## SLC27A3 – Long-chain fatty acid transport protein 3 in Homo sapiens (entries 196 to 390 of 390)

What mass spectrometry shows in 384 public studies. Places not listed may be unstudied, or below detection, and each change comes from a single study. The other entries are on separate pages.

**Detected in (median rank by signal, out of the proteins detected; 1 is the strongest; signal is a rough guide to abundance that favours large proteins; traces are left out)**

breast  no. 4500 of 7300 (1 study)
HEK293 cells  no. 4500 of 7300 (13 studies, middle half 3500 to 4900)
kidney tubulointerstitium  no. 4300 of 6800 (1 study)
dermal fibroblasts  no. 4500 of 7100 (2 studies, 3400 to 5500)
MFM223 and MDA-MB-231 cells  no. 4400 of 6900 (1 study)
IMR-90 cells  no. 4600 of 7500 (1 study)
A431 cells  no. 4700 of 7900 (1 study)
KM12SM cells  no. 4400 of 6700 (1 study)
articular chondrocytes  no. 4600 of 7200 (1 study)
medulloblastoma tumor  no. 4900 of 8300 (1 study)
blood outgrowth endothelial cells  no. 4900 of 8300 (1 study)
kidney endothelial cells  no. 5000 of 8500 (1 study)
HEK293T cells  no. 5000 of 8500 (2 studies, 4600 to 5400)
SU.86.86 cells  no. 4800 of 7900 (1 study)
DAOY cells  no. 4600 of 7000 (1 study)
leukemic stem/progenitor cells  no. 4800 of 7800 (1 study)
organotypic epidermis  no. 4500 of 6700 (1 study)
midbrain organoids  no. 4300 of 6300 (1 study)
SEM cells  no. 5000 of 8100 (1 study)
pericytes  no. 4500 of 6500 (1 study)
HaCaT cells (Homo sapiens with Human alphaherpesvirus 1)  no. 4500 of 6600 (1 study)
medulloblastoma  no. 4900 of 7700 (2 studies, 4800 to 4900)
embryonic stem cells  no. 5000 of 8100 (4 studies, 2500 to 6100)
iPSC-derived microglia  no. 4600 of 6700 (2 studies, 4400 to 4800)
trophectoderm-like cells  no. 5200 of 8600 (1 study)
Jurkat cells  no. 4900 of 7500 (1 study)
mesenchymal stem cells  no. 4700 of 6800 (1 study)
DLD-1 cells  no. 5000 of 7800 (4 studies, 2700 to 6000)
HAP1 cells  no. 5100 of 7800 (2 studies, 4500 to 5600)
MDA-MB-231 cells  no. 5300 of 8200 (2 studies, 4600 to 5900)
BE(2)-C cells  no. 5100 of 7400 (1 study)
iPSC-derived neurons  no. 5300 of 8200 (2 studies, 4900 to 5800)
valve interstitial cells  no. 5200 of 7600 (1 study)
1321N1 cells  no. 6200 of 11000 (1 study)
brain endothelial cells  no. 5600 of 8500 (1 study)
SK-N-BE(2) cells  no. 5300 of 7600 (1 study)
Huh7 cells  no. 5500 of 8200 (5 studies, 4100 to 6300)
embryoid bodies  no. 6100 of 9500 (1 study)
mobilized peripheral blood CD34+ cells  no. 5700 of 8300 (1 study)
JJN-3 cells  no. 5900 of 8400 (1 study)
foreskin fibroblasts  no. 6100 of 9000 (1 study)

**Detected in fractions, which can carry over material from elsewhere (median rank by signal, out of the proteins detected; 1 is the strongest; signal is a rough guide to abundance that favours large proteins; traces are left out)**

adipocytes, mitochondria  no. 2 of 2000 (1 study)
SK-BR-3 cells, membranes  no. 220 of 2500 (1 study)
pancreatic stellate cells, cell surface  no. 360 of 1800 (1 study)
Caco-2 cells, membranes  no. 610 of 2600 (1 study)
liver, microsomes  no. 880 of 3800 (1 study)
SK-N-AS cells, plasma membrane  no. 1000 of 4400 (1 study)
glioblastoma cells, mitochondria-associated membranes  no. 1500 of 7500 (1 study)

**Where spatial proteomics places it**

endoplasmic reticulum (UniProt gives mitochondrion)  HEK293 cells, SGBS adipocytes, THP-1 cells, CFBE41o- cells
endoplasmic reticulum, including peroxisome (UniProt gives mitochondrion)  HCC827 cells, U251 cells

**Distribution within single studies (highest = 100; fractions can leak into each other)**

autonomic ganglia cancer cell lines 100, esophagus cancer cell lines 98, thyroid cancer cells 82, prostate cancer cell lines 77, down to soft tissue cancer cell lines 24
MCF7 cells 100, SK-BR-3 cells 93, LCC2 cells 74, HCC1954 cells 48, down to HCC1937 cells 25
MCF7 cells 100, HCC1143 cells 49, MDA-MB-157 cells 43, HCC38 cells 36, down to T47D cells 13
MDA-MB-453 cells 100, SUM185PE cells 36, MDA-MB-468 cells 31, HCC1599 cells 30, down to MDA-MB-231 cells 17
hepatocytes 100, Kupffer cells 79, liver sinusoidal endothelial cells 48, hepatic stellate cells 10
G-361 cells 100, SH-4 cells 67, SK-MEL-3 cells 2, RPMI-7951 cells 2, down to A375 cells 1
COG-LL-394h cells 100, SEM cells 81, REH cells 64, MHH-CALL-4 cells 59, down to MOLT-14 cells 12
TT cells 100, COR-L24 cells 65, KYSE-270 cells 36, SU.86.86 cells 12
SK-BR-3 cells membranes 100, Caco-2 cells membranes 47, PNT2 cells membranes 19
stromal vascular fraction 100, white adipose tissue 51, adipocytes 48
Hep3B cells 100, HuH-6 cells 72, SNU-182 cells 68, HuH-1 cells 46, down to PH5CH hepatocytes 1
SK-MEL-2 cells 100, MCF7 cells 46, A431 cells 12, NCI-H1975 cells 6
MCF7 cells 100, Jurkat cells 8, HepG2 cells 7, HEK293 cells 5, down to GAMG cells 4
Hep3B cells 100, Huh-6 cells 72, SNU-182 cells 68, HuH-1 cells 46, down to PH5CH cells 1
fractions of HEK293T cells: REEP5-positive ER membrane vesicles 100, microsomes 21, whole 12

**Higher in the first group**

22Rv1 prostate cancer cells vs benign RWPE-1 cells, both in MEM, in human 22Rv1 prostate cancer cells vs human RWPE-1 benign prostate epithelial cells: 6.9-fold (n=3)
osteogenic induction for 14 days vs growth medium (day 0), mock control cells, in human ASC/TERT1 adipose-derived mesenchymal stem cells carrying an empty vector: 2.4-fold (n=3)
osteogenic induction for 14 days vs growth medium (day 0), control shRNA cells, in human ASC/TERT1 adipose-derived mesenchymal stem cells carrying a control shRNA vector: 3.2-fold (n=3)
STM METTL3 inhibitor vs DMSO, in cultured human cells: 1.7-fold (n=4)
rosiglitazone vs solvent control, in adipocytes differentiated in culture from stromal vascular fraction cells of human subcutaneous adipose tissue: 8.6-fold (n=7)
HSV-1 infection 48 h vs 0 h, in human gingival fibroblasts cultured in vitro: 2.3-fold (n=3)
HSV-1 infection 72 h vs 0 h, in human gingival fibroblasts cultured in vitro: 1.9-fold (n=3)
YRDC knockdown vs control knockdown, both in high threonine medium, in human GSC456 glioblastoma stem cells: 2-fold (n=4)
COX6B1 knockout vs wild type, in human HEK293 cells: 1.8-fold (n=3)
chronic heat stress 39 °C for 1 day vs 37 °C, Hsp90α knockout, in human HEK293T cells: 1.6-fold (n=3)
NDUFB10 knockout vs wild type, in human HEK293T cells: 1.6-fold (n=3)
14 days on 3D PDMS scaffolds vs day 0, in CD34-positive hematopoietic stem cells from mobilized peripheral blood of healthy donors, expanded in vitro: 2-fold (n=4)
PHD2 and GSTP1 double knockout vs control, in human HT29 colorectal cancer cells: 1.7-fold (n=3)
serum starvation (0.01% FBS, 1 day) vs complete medium, in proliferative early-passage human IMR90 lung fibroblasts: 2-fold (n=3)
induced hepatocytes vs iPSCs, both control, in induced hepatocytes differentiated from human iPSCs in culture vs human induced pluripotent stem cells: 2-fold (n=5)
ATG12 knockout vs wild type, in day-12 induced neurons derived from human H9 embryonic stem cells: 1.4-fold (n=3)
day 4 of differentiation vs day 0 iPSCs, in human Ff-I01 iPSCs differentiated into hepatocyte-like cells in 2D culture: 1.8-fold (n=2)
day 7 of differentiation vs day 0 iPSCs, in human Ff-I01 iPSCs differentiated into hepatocyte-like cells in 2D culture: 3.1-fold (n=3)
day 9 of differentiation vs day 0 iPSCs, in human Ff-I01 iPSCs differentiated into hepatocyte-like cells in 2D culture: 2.9-fold (n=3)
day 11 of differentiation vs day 0 iPSCs, in human Ff-I01 iPSCs differentiated into hepatocyte-like cells in 2D culture: 3-fold (n=3); this study has 3 more such comparisons
pitavastatin (24 h) vs DMSO, in BRAF-inhibitor resistant cells, in human K029A melanoma cells: 1.4-fold (n=3)
hypoxia (1% O2, 48 h) then 5-day normoxic recovery vs normoxia at day 25, in iPSC-derived kidney organoids at day 25 of differentiation: quantified only in d25 post-hypoxia (n=4)
day 15 of differentiation vs day 0, wild type, in human LUHMES cells differentiated towards neurons in culture: 4.8-fold (n=3)
M1 macrophages vs monocytes, in monocyte-derived myeloid cells from healthy human blood donors vs monocytes from healthy human blood donors: 2.7-fold (n=3)
M2 macrophages vs monocytes, in monocyte-derived myeloid cells from healthy human blood donors vs monocytes from healthy human blood donors: 2.9-fold (n=3)
interleukin-4 (M2a polarisation) vs M-CSF-only control, in surface proteins of human monocyte-derived macrophages differentiated in culture from CD14+ blood monocytes: 7.9-fold (n=2)
M1 polarization (LPS + IFN-gamma) vs M2 polarization (IL-4 + IL-13), in in vitro polarized macrophages derived from blood monocytes of healthy donors: 2.8-fold (n=3)
5 uM brequinar (24 h) vs DMSO, in human PaTu-8902 pancreatic cancer cells: 1.5-fold (n=3)
PC3 prostate cancer cells vs benign RWPE-1 cells, both in MEM, in human PC3 prostate cancer cells vs human RWPE-1 benign prostate epithelial cells: 4.7-fold (n=3)
signet ring carcinoma cells vs non-cancerous epithelial cells, in laser-microdissected cells from formalin-fixed prostate tissue of a patient with signet ring cell carcinoma: 2.7-fold (n=3)
day 8 vs day 0 of neuronal induction, 2D culture, in human ReNcell neural stem cells differentiated into neurons: 1.7-fold (n=2)
doxycycline-induced EWSR1-FLI1 knockdown vs untreated, in human RH-1 Ewing sarcoma cells with doxycycline-inducible EWSR1-FLI1 shRNA: 2.2-fold (n=3)
CTCF degradation by IAA (48 h) vs untreated, in human SEM B-cell acute lymphoblastic leukemia cells carrying an auxin-inducible degron on CTCF: 1.5-fold (n=3)
rosiglitazone vs DMSO (4 days), in in vitro differentiated human SGBS adipocytes: 2.6-fold (n=4)
10 µM TBBPA vs DMSO (4 days), in in vitro differentiated human SGBS adipocytes: 2.6-fold (n=4)
10 µM TBBPS vs DMSO (4 days), in in vitro differentiated human SGBS adipocytes: 2.4-fold (n=4)
10 µM TCBPA vs DMSO (4 days), in in vitro differentiated human SGBS adipocytes: 2.1-fold (n=4); this study has 6 more such comparisons
retinoic acid (7 days) vs vehicle, in human SH-SY5Y neuroblastoma cells: quantified only in RA 7 d (n=3)
differentiated vs undifferentiated, wild type, in human SH-SY5Y neuroblastoma cells: 2.9-fold (n=3)
heterozygous USP7 knockout vs wild type, differentiated, in human SH-SY5Y neuroblastoma cells: 2.1-fold (n=3)
FT671 vs DMSO, undifferentiated, in human SH-SY5Y neuroblastoma cells: 5.6-fold (n=3)
retinoic acid in 10% FBS for 6 days vs undifferentiated, in human SH-SY5Y neuroblastoma cells: 5.4-fold (n=3)
retinoic acid then retinoic acid plus TPA in 10% FBS for 6 days vs undifferentiated, in human SH-SY5Y neuroblastoma cells: 4.7-fold (n=3)
retinoic acid in 3% FBS for 6 days vs undifferentiated, in human SH-SY5Y neuroblastoma cells: 1.9-fold (n=3)
retinoic acid then retinoic acid plus TPA in 3% FBS for 6 days vs undifferentiated, in human SH-SY5Y neuroblastoma cells: 2.4-fold (n=3)
2 days after wounding vs 1 day after wounding, in full-thickness skin biopsies from leg wounds of healthy older adults: 1.4-fold (n=14)
PMA-differentiated M0 macrophages vs undifferentiated THP-1 monocytes, in PMA-differentiated human THP-1 macrophages vs human THP-1 cells: 2.1-fold (n=3)
M2-like polarization (IL-4 + IL-13) vs M0 macrophages, in PMA-differentiated human THP-1 macrophages: 1.5-fold (n=3)
temozolomide for 3 days vs untreated, in human U251 glioblastoma cells under continuous temozolomide treatment: 1.8-fold (n=5)
temozolomide for 6 days vs untreated, in human U251 glioblastoma cells under continuous temozolomide treatment: 2.2-fold (n=5)
DON vs untreated, in human U937 promonocytic cells: 1.5-fold (n=3)
DON plus prostratin vs untreated, in human U937 promonocytic cells: 1.4-fold (n=3)
laminar shear stress vs static, in human umbilical vein endothelial cells (HUVEC) cultured under flow or static conditions: 1.5-fold (n=4)
laminar vs oscillatory shear stress, in human umbilical vein endothelial cells (HUVEC) cultured under flow or static conditions: 1.6-fold (n=4)
1 nM R1881 for 28 h vs DMSO, in human VCaP prostate cancer cells after 2 days in hormone-deprived medium: 2.7-fold (n=3)
etoposide-resistant WERI-ETOR vs parental WERI-RB1, in human WERI-RB1 retinoblastoma cells: 2.3-fold (n=5)

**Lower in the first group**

PeS-9 (4 µM, 48 h) vs DMSO vehicle, in human 22Rv1 prostate cancer cells: 2.2-fold (n=3)
SARS-CoV-2 infection vs mock, in primary human brain astrocytes cultured from healthy cortical tissue: 1.3-fold (n=3)
HIV-1 and SARS-CoV-2 co-infection vs mock, in primary human brain astrocytes cultured from healthy cortical tissue: 1.4-fold (n=3)
triple-negative breast tumor vs matched adjacent non-tumor tissue, in surgically resected breast tissue from patients with triple-negative breast cancer: 1.6-fold (n=9)
20 µM E2 vs untreated, in human BT474 breast cancer cells: 3-fold (n=4)
cortical organoids (IDMA medium) vs undifferentiated iPSCs, in 10-week cortical organoids differentiated from human induced pluripotent stem cells vs human induced pluripotent stem cells (UCLiOO017-A-1 line): 1.8-fold (n=3)
cortical organoids (BrainPhys medium) vs undifferentiated iPSCs, in 10-week cortical organoids differentiated from human induced pluripotent stem cells vs human induced pluripotent stem cells (UCLiOO017-A-1 line): 4.1-fold (n=3)
embryoid body differentiation vs undifferentiated stem cells, in embryoid bodies differentiated from human H9 embryonic stem cells vs human H9 embryonic stem cells: 1.3-fold (n=3)
embryoid body differentiation vs undifferentiated stem cells, in embryoid bodies differentiated from human HS980 embryonic stem cells vs human HS980 embryonic stem cells: 1.3-fold (n=3)
5 µM FRB44 vs untreated, in patient-derived GNS166 glioma stem cells cultured as adherent neural stem cell cultures: 1.6-fold (n=4)
5 µM FRB56 vs untreated, in patient-derived GNS166 glioma stem cells cultured as adherent neural stem cell cultures: 1.8-fold (n=4)
10 µM tebufenpyrad vs DMSO control, 24 h, in differentiated human HepaRG liver cells: 1.7-fold (n=3)
dengue virus 2 infection vs mock, in empty-vector control cells, in human Huh7.5 hepatoma cells transduced with lentivirus: 2.6-fold (n=5)
DMAG-17 (3 days) vs untreated, in proliferative early-passage human IMR90 lung fibroblasts: 1.8-fold (n=3)
day 1 vs day 0 of neuronal differentiation, in H9 human embryonic stem cells differentiating into induced neurons by NGN2 induction: 1.6-fold (n=2)
day 2 vs day 0 of neuronal differentiation, in H9 human embryonic stem cells differentiating into induced neurons by NGN2 induction: 2.4-fold (n=2)
day 4 vs day 0 of neuronal differentiation, in H9 human embryonic stem cells differentiating into induced neurons by NGN2 induction: 2.8-fold (n=2)
day 6 vs day 0 of neuronal differentiation, in H9 human embryonic stem cells differentiating into induced neurons by NGN2 induction: 2.1-fold (n=2)
day 8 vs day 0 of neuronal differentiation, in H9 human embryonic stem cells differentiating into induced neurons by NGN2 induction: 1.4-fold (n=2)
day 7 of neuronal induction vs undifferentiated iPSCs, in human iPSC-derived cells carrying doxycycline-inducible NGN2, cultured feeder-free: 3.5-fold (n=3)
day 14 of neuronal induction vs undifferentiated iPSCs, in human iPSC-derived cells carrying doxycycline-inducible NGN2, cultured feeder-free: 2.7-fold (n=3)
lesional vs non-lesional skin of psoriasis patients, in laser-microdissected inner epidermis (excluding stratum corneum) of human skin biopsies: 1.5-fold (n=8)
day 60 vs day 5 of maturation, wild type, in human iPSC-derived cardiomyocytes: 3.2-fold (n=3)
IFNγ plus LPS vs IL-4 (48 h), in macrophages differentiated from human induced pluripotent stem cells: 1.9-fold (n=3)
day 3 of neuronal differentiation vs undifferentiated iPSCs, in human KOLF2.1J iPSCs differentiated into neurons in culture: 2.4-fold (n=5)
day 7 of neuronal differentiation vs undifferentiated iPSCs, in human KOLF2.1J iPSCs differentiated into neurons in culture: 1.7-fold (n=5)
day 10 of neuronal differentiation vs undifferentiated iPSCs, in human KOLF2.1J iPSCs differentiated into neurons in culture: 1.7-fold (n=5)
day 14 of neuronal differentiation vs undifferentiated iPSCs, in human KOLF2.1J iPSCs differentiated into neurons in culture: 1.6-fold (n=5)
day 28 of neuronal differentiation vs undifferentiated iPSCs, in human KOLF2.1J iPSCs differentiated into neurons in culture: 1.8-fold (n=5)
basal-out suspension culture vs Matrigel culture, both in differentiation medium for 6 days, in human jejunal enteroids derived from adult stem cells: 7.2-fold (n=4)
apical-out suspension culture vs Matrigel culture, both in differentiation medium for 6 days, in human jejunal enteroids derived from adult stem cells: 3.6-fold (n=4)
chronic BRAF-inhibitor resistant vs parental, both DMSO-treated, in human K029A melanoma cells: 12-fold (n=3)
day 34 vs day 22 of differentiation, in kidney organoids differentiated from human induced pluripotent stem cells: 5.8-fold (n=3)
lung tumor vs normal tumor-adjacent tissue, in lung tissue of non-small cell lung cancer patients: 2.2-fold (n=25)
miR-200c knockout vs wild type, both treated with 5 µM doxorubicin for 6 h, in human MCF7 breast cancer cells: 2.1-fold (n=3)
FGF2 (24 h) vs control, in human MCF-7 breast cancer cells: 1.7-fold (n=3)
long-term estrogen-deprived (LTED) vs parental, both serum-starved and unstimulated, in human MCF7 breast cancer cells: 1.9-fold (n=3)
tamoxifen-resistant (TAMR) vs parental, both serum-starved and unstimulated, in human MCF7 breast cancer cells: 2.5-fold (n=3)
tamoxifen-resistant (TAMR) cells with 4-hydroxytamoxifen vs parental cells in normal medium, in human MCF7 breast cancer cells: 1.8-fold (n=3)
M2a (M-CSF, then IL-4 and IL-13) vs M1 (GM-CSF, then LPS and IFN-γ), in primary human monocyte-derived macrophages differentiated in vitro from blood CD14+ monocytes: 23-fold (n=4)
M2c (M-CSF, then IL-10) vs M1 (GM-CSF, then LPS and IFN-γ), in primary human monocyte-derived macrophages differentiated in vitro from blood CD14+ monocytes: 94-fold (n=4)
CAF-induced MDSC vs immature dendritic cells, in monocyte-derived myeloid cells from healthy human blood donors: 2.6-fold (n=3)
JNJ-64619178 plus indisulam (96 h) vs DMSO, in human PSN1 pancreatic cancer cells: 1.6-fold (n=8)
48 h after enzymatic dissociation vs undissociated monolayer, in human induced pluripotent stem cell-derived retinal pigment epithelium monolayers: 1.3-fold (n=3)
periprosthetic joint infection vs non-infectious arthroplasty failure, in sonicate fluid from arthroplasty components removed at revision surgery from people: 1.9-fold (n=24)
temozolomide for 21 days vs untreated, in human U251 glioblastoma cells under continuous temozolomide treatment: 2.6-fold (n=5)
TBXT-inhibiting DARPin D4 vs control DARPin E3_5, both with non-targeting sgRNA, in human UM-Chor1 chordoma cells expressing Cas9: 2.2-fold (n=3)
TBXT-inhibiting DARPin D4 vs control DARPin E3_5, both with IGFBP3 knockout, in human UM-Chor1 chordoma cells expressing Cas9: 2.1-fold (n=3)

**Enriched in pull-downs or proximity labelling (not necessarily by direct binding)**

modified AMANZI A RNA pull-down vs sense control RNA pull-down, in RNA pull-downs from nuclear extract of human cultured cells: quantified only in AMANZI A modified (n=3)
unmodified AMANZI A RNA pull-down vs sense control RNA pull-down, in RNA pull-downs from nuclear extract of human cultured cells: quantified only in AMANZI A unmodified (n=3)
AMANZI G RNA pull-down vs sense control RNA pull-down, in RNA pull-downs from nuclear extract of human cultured cells: quantified only in AMANZI G (n=3)
GFP-METTL9 pull-down vs GFP alone, in GFP-Trap pull-downs from human HEK-293 T-REx Flp-In cells: quantified only in GFP-METTL9 (n=3)
SLC6A8 wild-type pull-down vs GFP alone, in Strep-Tactin pull-downs from human HEK293 Jump-In cells expressing Strep-HA tagged bait: quantified only in SLC6A8 WT (n=2)
EGFP-MAST1 truncation mast27 pull-down vs EGFP alone, in GFP-Trap pull-downs from human HEK293 cells overexpressing EGFP-tagged constructs: quantified only in MAST1 trunc 27 (n=3)
EGFP-MAST1 truncation mast116 pull-down vs EGFP alone, in GFP-Trap pull-downs from human HEK293 cells overexpressing EGFP-tagged constructs: quantified only in MAST1 trunc 116 (n=3)
EGFP-MAST1 truncation mast168 pull-down vs EGFP alone, in GFP-Trap pull-downs from human HEK293 cells overexpressing EGFP-tagged constructs: quantified only in MAST1 trunc 168 (n=3)
PLD3-FLAG pull-down vs untagged PLD3 control, in anti-FLAG pull-downs from human HEK293T cells co-expressing PLD3 and FICD: 10-fold (n=3)
FICD-FLAG pull-down vs untagged FICD control, in anti-FLAG pull-downs from human HEK293T cells co-expressing FICD and PLD3: quantified only in FICD-FLAG bait (n=3)
PRICKLE2 miniTurboID vs miniTurboID alone, in streptavidin pull-downs of biotinylated proteins from human HEK293 T-REx cells expressing miniTurboID-V5: 3.9-fold (n=5)
PRICKLE3 miniTurboID vs miniTurboID alone, in streptavidin pull-downs of biotinylated proteins from human HEK293 T-REx cells expressing miniTurboID-V5: 5.2-fold (n=5)
POU5F1B-HA pull-down vs GFP control, in anti-HA pull-downs from human HT29 colorectal cancer cells with doxycycline-induced transgene: 4.5-fold (n=3)
wild-type envelope pull-down vs control pull-down, in anti-FLAG pull-downs from human Huh7 cells expressing FLAG-tagged dengue virus envelope protein: quantified only in Huh7 WT E (n=3)
E273T envelope pull-down vs control pull-down, in anti-FLAG pull-downs from human Huh7 cells expressing FLAG-tagged dengue virus envelope protein: quantified only in Huh7 E273T (n=3)
GFP-TSPN6 pull-down vs GFP alone, in anti-GFP pull-downs from human MCF-7 cells overexpressing GFP-tagged proteins vs anti-GFP pull-downs from human MCF-7 cells overexpressing GFP: quantified only in GFP-TSPN6 (n=4)
673A-Ald probe pull-down vs DMSO no-probe control, in streptavidin pull-downs from human cells with doxycycline-induced NRAS Q61R expression after 14 days of senescence induction: 5.7-fold (n=4)
673A-MA probe pull-down vs DMSO no-probe control, in streptavidin pull-downs from human cells with doxycycline-induced NRAS Q61R expression after 14 days of senescence induction: 6.1-fold (n=4)
endocytosed biotinylated capture vs control capture, hypoxia, in streptavidin pull-downs from patient-derived glioblastoma culture U3047MG: 12-fold (n=3)
3D spheres enriched for cancer stem cells vs adherent 2D culture, in primary high-grade serous ovarian cancer cells derived from patient ascites and cultured ex vivo: 2.6-fold (n=10)

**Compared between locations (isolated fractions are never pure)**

primary adipocytes vs stromal vascular fraction, in Homo sapiens: 1.9-fold lower (n=7)
membrane/organelle fraction vs cytosol, resting cells, in Homo sapiens CD4+ T cells: 3.6-fold higher (n=3)
isolated cerebral vessels vs bulk cortical tissue, in cortical brain tissue of healthy adult humans: 23-fold higher (n=4)
fibroblastic foci vs IPF alveoli, in laser-capture microdissected formalin-fixed lung tissue from humans: 5.2-fold lower (n=12)
hepatic stellate cells vs hepatocytes, in Homo sapiens: 9.8-fold lower (n=3)
whole adipose tissue vs stromal vascular fraction, in Homo sapiens: 1.7-fold lower (n=7)